Staphylococcus aureus secA2 (Protein translocase subunit SecA 2) [Q2FUW6]

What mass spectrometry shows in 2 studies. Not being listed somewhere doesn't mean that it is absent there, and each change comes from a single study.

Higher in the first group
• Staphylococcus aureus USA300 JE2 cultures in BHI broth | cefazolin (16 µg/mL) vs untreated | 14x (n=3)

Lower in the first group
• Staphylococcus aureus USA300 JE2 strains grown in Mueller-Hinton broth | monensin-resistant mutant 1 vs susceptible parent strain | 1.4x (n=2)
• Staphylococcus aureus USA300 JE2 strains grown in Mueller-Hinton broth | monensin-resistant mutant 2 vs susceptible parent strain | 2x (n=2)
• Staphylococcus aureus USA300 JE2 strains grown in Mueller-Hinton broth | monensin-resistant mutant 3 vs susceptible parent strain | 2x (n=2)
• Staphylococcus aureus USA300 JE2 strains grown in Mueller-Hinton broth | monensin-resistant mutant 4 vs susceptible parent strain | 1.8x (n=2)